# PA3238 (Uncharacterized protein) in Pseudomonas aeruginosa

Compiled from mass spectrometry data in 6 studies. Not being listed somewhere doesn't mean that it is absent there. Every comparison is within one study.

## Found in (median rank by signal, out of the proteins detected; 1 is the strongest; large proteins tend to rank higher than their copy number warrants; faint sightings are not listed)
- cultured cells (Pseudomonas aeruginosa with Pseudomonas phage WCHPA-P1) [#1300 of 3400 (1 study)]
- cultured cells [#1600 of 3400 (4 studies, 920 to 2300)]

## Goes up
- carbenicillin (4 h) vs untreated 4 h control — Pseudomonas aeruginosa clinical isolate LESB58 grown in cation-adjusted Mueller-Hinton broth — 2× (n=4)

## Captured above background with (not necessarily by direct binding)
- 20 µM D3 probe enrichment vs DMSO — streptavidin enrichments of D3 probe-labelled proteins from Pseudomonas aeruginosa PAO1 cells — 6.9× (n=4)
- 50 µM D3 probe enrichment vs DMSO — streptavidin enrichments of D3 probe-labelled proteins from Pseudomonas aeruginosa PAO1 cells — 11× (n=4)
- 100 µM D3 probe enrichment vs DMSO — streptavidin enrichments of D3 probe-labelled proteins from Pseudomonas aeruginosa PAO1 cells — 13× (n=4)
- 10 µM D3 probe enrichment vs DMSO — streptavidin enrichments of D3 probe-labelled proteins from Pseudomonas aeruginosa PAO1 cells — 13× (n=4)